== ttc-36 Tetratricopeptide repeat protein 36 in Caenorhabditis elegans ==

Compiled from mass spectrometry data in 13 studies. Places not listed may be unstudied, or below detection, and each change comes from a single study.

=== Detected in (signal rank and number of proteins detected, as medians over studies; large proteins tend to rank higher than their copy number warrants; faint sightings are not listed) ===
* L4 larva  no. 1800 of 6000 (1 study)
* whole body  no. 1800 of 5100 (5 studies, 1300 to 2100)
* whole organism  no. 1900 of 4100 (4 studies, 1400 to 2500)
* young adult  no. 2500 of 5400 (1 study)
* larva  no. 2100 of 3300 (1 study)
* whole animal  no. 3100 of 5200 (2 studies, 2100 to 4100)

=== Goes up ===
* daf-2(e1370) vs wild type, both at day 15 of adulthood, in whole adult C. elegans worms: 2.8-fold (n=4)

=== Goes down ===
* adult day 12 vs adult day 2, both control RNAi, in whole adult Caenorhabditis elegans worms fed E. coli HT115: 1.6-fold (n=5)